Title: Os06g0149900 (Cysteine synthase) in Oryza sativa [B9FRI2]

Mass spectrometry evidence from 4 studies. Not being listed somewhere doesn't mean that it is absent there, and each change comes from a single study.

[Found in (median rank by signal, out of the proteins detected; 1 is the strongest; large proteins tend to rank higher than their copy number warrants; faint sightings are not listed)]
• seedling; no. 1400 of 4200 (1 study)
• leaf; no. 2700 of 7500 (3 studies, 2300 to 2800)
• seed; no. 4000 of 6000 (1 study)

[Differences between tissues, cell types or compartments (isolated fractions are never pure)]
• Oryza sativa | seed vs leaf | 2.3× lower (n=3)